NMT1, Glycylpeptide N-tetradecanoyltransferase 1 in Homo sapiens [P30419] (entries 1 to 238 of 955)

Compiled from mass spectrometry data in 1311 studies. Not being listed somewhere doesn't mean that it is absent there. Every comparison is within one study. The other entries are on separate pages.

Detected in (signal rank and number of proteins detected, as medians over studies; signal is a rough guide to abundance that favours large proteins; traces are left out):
- SW1463 cells; no. 84 of 8600 (1 study)
- EGI-1 cells; no. 410 of 5800 (1 study)
- Flp-In T-REx 293 cells; no. 500 of 8300 (1 study)
- MRC-5 cells (Homo sapiens with Simian adenovirus Y25 with Severe acute respiratory syndrome coronavirus 2); no. 460 of 5900 (1 study)
- H1299 cells; no. 530 of 7300 (3 studies, 390 to 1100)
- HEK293A cells; no. 420 of 4400 (1 study)
- lymphoma cell lines; no. 640 of 9100 (1 study)
- SKOV3-IP1 cells; no. 540 of 6300 (1 study)
- RC-K8 cells; no. 600 of 7800 (1 study)
- A549 cells (Homo sapiens with Simian adenovirus Y25 with Severe acute respiratory syndrome coronavirus 2); no. 550 of 6400 (1 study)
- lymphoblastoid cells; no. 420 of 3600 (2 studies, 400 to 430)
- KM12 cells; no. 530 of 5500 (2 studies, 300 to 760)
- HEK293T cells (Homo sapiens with Severe acute respiratory syndrome coronavirus 2); no. 520 of 5200 (1 study)
- MRC-5 cells; no. 510 of 4700 (2 studies, 500 to 520)
- K029A cells; no. 600 of 6600 (1 study)
- GP2d cells; no. 600 of 6200 (1 study)
- trophectoderm-like cells; no. 750 of 8600 (1 study)
- retinal pigment epithelium; no. 690 of 7100 (1 study)
- low-grade serous ovarian cancer cells; no. 500 of 3400 (1 study)
- Panc 10.05 cells; no. 630 of 5500 (1 study)
- OVCAR-8 cells; no. 670 of 6000 (3 studies, 620 to 970)
- NALM-6 cells; no. 780 of 8100 (1 study)
- LP-1 cells; no. 790 of 8100 (1 study)
- A549-ACE2 cells (Homo sapiens with Severe acute respiratory syndrome-related coronavirus); no. 660 of 5700 (1 study)
- A1847 cells; no. 590 of 4400 (1 study)
- HMC3 cells; no. 800 of 8100 (2 studies, 390 to 1200)
- JHOC-5 cells; no. 740 of 6900 (2 studies, 590 to 900)
- choroid plexus organoids; no. 720 of 6300 (1 study)
- Calu-3 cells (Homo sapiens with Severe acute respiratory syndrome coronavirus 2); no. 790 of 7400 (4 studies, 680 to 1300)
- SK-OV-3 cells; no. 610 of 4400 (4 studies, 420 to 890)
- A549-ACE2 cells (Homo sapiens with Severe acute respiratory syndrome coronavirus 2); no. 700 of 5700 (3 studies, 700 to 1600)
- SW1990 cells; no. 780 of 7000 (1 study)
- CHP-212 cells; no. 410 of 1900 (1 study)
- TIG-3 cells; no. 770 of 6700 (1 study)
- DU145 cells; no. 760 of 6200 (2 studies, 700 to 810)
- MKL-1 cells (Homo sapiens with Merkel cell polyomavirus); no. 600 of 3900 (1 study)
- dermal microvascular endothelial cells; no. 790 of 6700 (2 studies, 600 to 970)
- luminal progenitor cells; no. 750 of 5800 (1 study)
- Ewing sarcoma cells; no. 840 of 7300 (1 study)
- DAOY cells; no. 770 of 5900 (2 studies, 650 to 880)
- QBI-293 cells; no. 840 of 7000 (1 study)
- MNT-1 cells; no. 760 of 5800 (2 studies, 540 to 980)
- JJN-3 cells; no. 920 of 8400 (1 study)
- A549-ACE2 cells; no. 760 of 5700 (3 studies, 650 to 1600)
- Flp-In 293 cells; no. 890 of 7700 (1 study)
- SNU-C5 cells (Homo sapiens with Escherichia coli); no. 980 of 9100 (1 study)
- Hep3B2.1-7 cells; no. 840 of 6600 (1 study)
- SNU-423 cells; no. 840 of 6600 (1 study)
- hTERT RPE-1 cells; no. 880 of 7100 (3 studies, 810 to 900)
- SK-MEL-28 cells; no. 870 of 7000 (2 studies, 770 to 980)
- cultured cancer cells; no. 950 of 8300 (1 study)
- PC-3 cells; no. 800 of 5800 (10 studies, middle half 620 to 960)
- fibroblasts (Homo sapiens with human cytomegalovirus); no. 850 of 6600 (1 study)
- CaOV3 cells; no. 750 of 5000 (1 study)
- Ramos cells; no. 710 of 4500 (5 studies, 380 to 900)
- HFFF2 cells (Homo sapiens with Human betaherpesvirus 5); no. 870 of 6800 (1 study)
- A549 cells (Homo sapiens with Human adenovirus C serotype 5); no. 790 of 5600 (1 study)
- SNU-C5 cells; no. 940 of 8000 (1 study)
- C-28/I2 cells; no. 660 of 3800 (1 study)
- pancreatic cancer cells; no. 900 of 7000 (2 studies, 630 to 1200)
- LS180 cells; no. 1100 of 11000 (1 study)
- LPS141 cells; no. 880 of 6600 (1 study)
- OCI-AML2 cells; no. 790 of 5200 (2 studies, 460 to 1100)
- low-grade serous ovarian carcinoma cell lines; no. 800 of 5500 (1 study)
- PNT1A cells; no. 800 of 5300 (1 study)
- MOLT-4 cells; no. 820 of 5600 (2 studies, 790 to 850)
- SK-N-BE(2) cells; no. 890 of 6600 (2 studies, 750 to 1000)
- MV4-11 cells; no. 880 of 6300 (6 studies, 560 to 1200)
- SCaBER cells; no. 810 of 5400 (1 study)
- 293T cells (Homo sapiens with Severe acute respiratory syndrome coronavirus 2); no. 960 of 7600 (1 study)
- HK-2 cells (Homo sapiens with Severe acute respiratory syndrome coronavirus 2); no. 730 of 4300 (1 study)
- A-498 cells; no. 810 of 5300 (2 studies, 780 to 840)
- glioma stem cells; no. 930 of 7000 (3 studies, 630 to 1200)
- BJ fibroblasts; no. 560 of 2500 (1 study)
- OVCAR-3 cells; no. 960 of 7300 (3 studies, 790 to 2100)
- OECM-1 cells; no. 920 of 6700 (1 study)
- Ewing sarcoma xenograft tumors (Homo sapiens with Mus musculus); no. 840 of 5600 (1 study)
- patient-derived tumoroids; no. 920 of 6600 (1 study)
- D283 Med cells; no. 1100 of 9600 (1 study)
- A549 cells (Homo sapiens with Influenza A virus); no. 950 of 7100 (4 studies, 700 to 1600)
- hematopoietic stem cells; no. 670 of 3500 (1 study)
- K562 cells; no. 880 of 5900 (23 studies, middle half 700 to 1200)
- ACH-3P cells; no. 580 of 2600 (1 study)
- DKFZ-BT40 cells; no. 860 of 5600 (1 study)
- HPNE cells; no. 810 of 4900 (1 study)
- LM3 cells; no. 840 of 5300 (1 study)
- NB1 cells; no. 1100 of 8300 (2 studies, 880 to 1200)
- WM239A cells; no. 980 of 7200 (1 study)
- naive pluripotent stem cells; no. 760 of 4300 (1 study)
- U2OS cells; no. 820 of 5000 (19 studies, middle half 740 to 1300)
- mammary epithelial and breast cancer cell lines; no. 760 of 4300 (1 study)
- lung microvascular endothelial cells; no. 790 of 4600 (1 study)
- HFE145 cells; no. 570 of 2400 (1 study)
- OMM2.5 cells; no. 680 of 3400 (1 study)
- A2780 cells; no. 1000 of 7300 (3 studies, 910 to 1100)
- NCI-H1650 cells; no. 680 of 3300 (1 study)
- SIG-M5 cells; no. 900 of 5800 (1 study)
- intestinal epithelial cell monolayers; no. 880 of 5500 (1 study)
- cervical squamous cell carcinoma cells; no. 950 of 6300 (1 study)
- lentoid bodies; no. 1100 of 8700 (1 study)
- tumor; no. 940 of 6200 (1 study)
- HD-MB03 cells; no. 790 of 4300 (2 studies, 450 to 1100)
- HEK293 Flp-In cells; no. 1100 of 8400 (1 study)
- prostate cancer cells; no. 1000 of 7100 (3 studies, 860 to 2500)
- A549 cells (Homo sapiens with Severe acute respiratory syndrome coronavirus 2); no. 770 of 4100 (4 studies, 620 to 980)
- T-REx-293 cells; no. 1000 of 7100 (2 studies, 720 to 1300)
- A549 cells; no. 950 of 6200 (32 studies, middle half 750 to 1200)
- A549-hACE2 cells (Homo sapiens with Severe acute respiratory syndrome coronavirus 2); no. 990 of 6700 (1 study)
- A549-hACE2 cells; no. 990 of 6700 (1 study)
- LS1034 cells; no. 1100 of 7900 (1 study)
- H441 cells; no. 1100 of 7600 (3 studies, 760 to 1900)
- lung endothelial cells; no. 1100 of 8500 (1 study)
- iPSC-derived myoblasts; no. 920 of 5700 (1 study)
- Jurkat cells; no. 940 of 5900 (18 studies, middle half 640 to 1300)
- OPM-2 cells; no. 1100 of 8100 (1 study)
- T2 cells; no. 840 of 4700 (1 study)
- organotypic epidermis; no. 1000 of 6700 (1 study)
- conventional CD4+ T cells; no. 670 of 3000 (1 study)
- HepG2 cells; no. 940 of 5800 (21 studies, middle half 820 to 1100)
- COR-L24 cells; no. 1100 of 8500 (1 study)
- head and neck squamous cell carcinoma tumor; no. 1200 of 9200 (1 study)
- OCI cells; no. 660 of 2900 (1 study)
- HMy2.C1R cells; no. 1100 of 7700 (1 study)
- imBMEP-A cells; no. 740 of 3500 (1 study)
- iPSC-derived cardiomyocyte differentiation culture; no. 820 of 4400 (1 study)
- OCI-Ly1 cells; no. 1100 of 7900 (1 study)
- NT2 cells; no. 970 of 6100 (2 studies, 920 to 1000)
- colon cancer cells; no. 970 of 6100 (1 study)
- placenta barrier model; no. 1000 of 7000 (1 study)
- urothelial tumoroids; no. 770 of 3800 (1 study)
- NCI-H1568 cells; no. 1100 of 7200 (1 study)
- cholangiocytes; no. 1100 of 7500 (1 study)
- ERα-CALUX cells; no. 860 of 4700 (1 study)
- iPSC-derived neuronal cells; no. 1100 of 7600 (1 study)
- HepAD38 cells; no. 830 of 4400 (1 study)
- enteroids; no. 1000 of 6300 (1 study)
- urothelial tumor cells; no. 770 of 3700 (1 study)
- dermal lymphatic endothelial cells; no. 860 of 4600 (1 study)
- SK-MEL-147 cells; no. 1100 of 8000 (1 study)
- A431/CCKBR cells; no. 750 of 3500 (1 study)
- OE19 cells; no. 720 of 3200 (1 study)
- microglia; no. 1100 of 7200 (1 study)
- kidney endothelial cells; no. 1200 of 8500 (1 study)
- HFFF-TERT fibroblasts (Homo sapiens with Human betaherpesvirus 5); no. 1100 of 7000 (2 studies, 780 to 1300)
- induced pluripotent stem cells; no. 1100 of 7000 (20 studies, middle half 960 to 1400)
- KBM-7 cells; no. 1100 of 7500 (1 study)
- EA.hy926 cells; no. 1100 of 7900 (2 studies, 910 to 1400)
- PL45 cells; no. 640 of 2500 (1 study)
- A375 cells; no. 970 of 5800 (15 studies, middle half 850 to 1200)
- HFFF-TERT fibroblasts; no. 1100 of 6900 (2 studies, 1000 to 1100)
- neural stem cells; no. 1200 of 8400 (2 studies, 1000 to 1300)
- brain endothelial cells; no. 1200 of 8500 (1 study)
- iPSC-derived astrocytes (Homo sapiens with JC polyomavirus); no. 1100 of 7600 (1 study)
- KM12L4a cells; no. 970 of 5600 (1 study)
- HEK293T cells; no. 920 of 5100 (48 studies, middle half 790 to 1300)
- MO3.13 cells; no. 730 of 3200 (1 study)
- HFFF-TERT fibroblasts (Homo sapiens with Vaccinia virus); no. 1100 of 6900 (2 studies, 1000 to 1200)
- 2102Ep cells; no. 740 of 3200 (1 study)
- iPSC-derived neurons; no. 1100 of 6800 (6 studies, 320 to 1400)
- HEK293 cells; no. 970 of 5400 (51 studies, middle half 830 to 1200)
- PSN1 cells; no. 1200 of 8900 (1 study)
- H4 neuroglioma cells; no. 780 of 3500 (1 study)
- Huh7 xenograft tumor (Homo sapiens with Mus musculus); no. 880 of 4400 (1 study)
- PL-21 cells; no. 1000 of 5700 (1 study)
- HBEC3-KT cells; no. 900 of 4600 (1 study)
- naive T cells; no. 980 of 5400 (1 study)
- blood outgrowth endothelial cells; no. 1200 of 8300 (1 study)
- SET-2 cells; no. 1000 of 5900 (1 study)
- THP-1 cells; no. 930 of 4800 (17 studies, middle half 800 to 1100)
- BJ-5ta cells; no. 1100 of 6400 (1 study)
- NCH82 cells; no. 680 of 2600 (1 study)
- bone marrow stromal stem cells; no. 810 of 3700 (1 study)
- fibroblasts (Homo sapiens with Murine respirovirus); no. 1100 of 7300 (1 study)
- Kasumi-1 cells; no. 900 of 4500 (3 studies, 790 to 1200)
- JSQ-3 cells; no. 760 of 3300 (1 study)
- A431 cells; no. 1000 of 6200 (4 studies, 670 to 2000)
- H4 cells; no. 960 of 5100 (1 study)
- SW480 cells; no. 1100 of 6900 (7 studies, 790 to 1800)
- cardiac endothelial cells; no. 1200 of 8400 (1 study)
- HCCLM3 cells; no. 1000 of 5800 (1 study)
- HFE cells; no. 550 of 1700 (1 study)
- UT-7 cells; no. 1000 of 5900 (1 study)
- IMR-32 cells; no. 760 of 3200 (1 study)
- HUVEC; no. 1100 of 6300 (6 studies, 720 to 1300)
- Mono-Mac-6 cells; no. 1100 of 6000 (1 study)
- T47D cells; no. 890 of 4300 (8 studies, middle half 730 to 1100)
- NCI-H1975 cells; no. 1000 of 5500 (2 studies, 910 to 1100)
- A549 cells (Homo sapiens with Influenza B virus); no. 1000 of 5300 (1 study)
- Tig120 fibroblasts; no. 800 of 3500 (1 study)
- IGROV1 cells; no. 980 of 5200 (1 study)
- Ishikawa cells; no. 1000 of 5400 (2 studies, 990 to 1000)
- OKF6/TERT1 cells; no. 880 of 4100 (1 study)
- VL-17A cells; no. 1100 of 6100 (1 study)
- SD-1 cells; no. 1000 of 5700 (1 study)
- cancer cell lines; no. 1100 of 6900 (2 studies, 1000 to 1300)
- GAMG cells; no. 1200 of 7000 (2 studies, 1000 to 1300)
- iPSC-derived neural stem cells; no. 540 of 1500 (1 study)
- U251 cells; no. 1000 of 5400 (3 studies, 750 to 1800)
- regulatory T cells; no. 780 of 3100 (1 study)
- KMS-34 cells; no. 950 of 4700 (1 study)
- 92-1 cells; no. 760 of 2900 (1 study)
- embryonic stem cells; no. 1200 of 7100 (6 studies, 730 to 1500)
- OCI-AML3 cells; no. 920 of 4300 (3 studies, 810 to 1000)
- KG-1a cells; no. 1100 of 6000 (1 study)
- HCT116 cells; no. 1000 of 5300 (33 studies, middle half 860 to 1300)
- MM.1S cells; no. 1100 of 5600 (8 studies, middle half 960 to 1200)
- MM6 cells; no. 1100 of 5900 (1 study)
- liver endothelial cells; no. 1300 of 8400 (1 study)
- Huh1 cells; no. 1100 of 5900 (2 studies)
- neuroblastoma cells; no. 560 of 1600 (3 studies, 380 to 810)
- HFFF2 cells; no. 1200 of 6700 (1 study)
- CD3+ T cells; no. 790 of 3100 (1 study)
- hCMEC/D3 cells; no. 1100 of 5500 (2 studies, 1000 to 1100)
- AC16 cells; no. 1200 of 6500 (2 studies, 990 to 1300)
- SK-HEP-1 cells; no. 870 of 3600 (1 study)
- endothelial cells; no. 940 of 4300 (1 study)
- SKM-1 cells; no. 1100 of 6000 (1 study)
- HCC1937 cells; no. 920 of 4100 (1 study)
- TT cells; no. 1300 of 8100 (1 study)
- HT-29 cells; no. 1200 of 7100 (6 studies, 750 to 1700)
- HLE-B3 cells; no. 980 of 4600 (1 study)
- MEL202 R625G-DEG cells; no. 1300 of 7900 (1 study)
- bronchial epithelial cells (Homo sapiens with Severe acute respiratory syndrome-related coronavirus); no. 1100 of 5400 (1 study)
- trophoblast stem cells; no. 1000 of 5200 (2 studies, 890 to 1200)
- aortic endothelial cells; no. 1100 of 6100 (2 studies, 1100 to 1200)
- Huh7 cells (Homo sapiens with Severe acute respiratory syndrome coronavirus 2); no. 1100 of 5900 (2 studies, 860 to 1400)
- Calu-3 cells; no. 1300 of 7400 (2 studies, 810 to 1700)
- KG-1 cells; no. 1100 of 6000 (1 study)
- ovarian clear cell carcinoma cells; no. 1100 of 6100 (1 study)
- 293T cells; no. 1100 of 5400 (2 studies, 1000 to 1100)
- gastric cancer cell lines; no. 1300 of 7500 (1 study)
- MelJuSo cells; no. 1000 of 5000 (2 studies, 950 to 1100)
- glioblastoma cells; no. 1200 of 6400 (5 studies, 900 to 2300)
- DLD-1 cells; no. 950 of 4200 (8 studies, middle half 880 to 1000)
- BLM cells; no. 1300 of 7700 (1 study)
- pluripotent stem cells; no. 1100 of 5600 (1 study)
- iPS cells; no. 850 of 3400 (5 studies, 780 to 1100)
- HFF-1 cells (Homo sapiens with Human betaherpesvirus 5); no. 1000 of 5100 (1 study)